Ntrk3 (NT-3 growth factor receptor) in Rattus norvegicus [Q03351]

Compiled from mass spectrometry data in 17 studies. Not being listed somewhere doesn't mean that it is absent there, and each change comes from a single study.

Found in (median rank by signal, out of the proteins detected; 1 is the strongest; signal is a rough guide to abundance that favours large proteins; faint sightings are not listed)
- cerebral cortex — no. 1800 of 3900 (1 study)
- lateral septum — no. 1900 of 3800 (1 study)
- cerebellum molecular layer — no. 2400 of 5100 (1 study)
- hippocampus — no. 2600 of 5600 (5 studies, 2200 to 3000)
- neurointermediate lobe of pituitary — no. 2900 of 6800 (1 study)
- medial prefrontal cortex — no. 2700 of 4500 (1 study)
- cerebellar white matter — no. 2900 of 4900 (1 study)
- frontal cortex — no. 3200 of 5800 (2 studies)
- brain — no. 3100 of 5500 (2 studies, 1600 to 4700)
- spinal cord — no. 3300 of 5500 (2 studies, 2600 to 3900)
- INS-1E cells — no. 6300 of 10000 (1 study)

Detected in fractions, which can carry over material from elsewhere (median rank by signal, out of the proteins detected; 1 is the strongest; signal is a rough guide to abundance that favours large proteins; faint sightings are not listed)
- cortical neurons, cell surface — no. 240 of 830 (1 study)

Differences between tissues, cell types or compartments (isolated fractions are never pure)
- nucleus vs total lysate [Rattus norvegicus INS-1E cells]: 1.8x higher (n=3)